orf19.12425 Spermine synthase, Candida albicans

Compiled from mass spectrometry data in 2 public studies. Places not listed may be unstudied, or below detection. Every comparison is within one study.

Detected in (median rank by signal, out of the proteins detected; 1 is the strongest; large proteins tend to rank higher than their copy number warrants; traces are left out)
cultured cells  #1500 of 3300 (1 study)
bone marrow-derived macrophages (Mus musculus with Candida albicans)  #5400 of 9300 (1 study)

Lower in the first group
Spider medium vs YNB minimal medium [Candida albicans SC5314 cells]: 2.4-fold (n=4)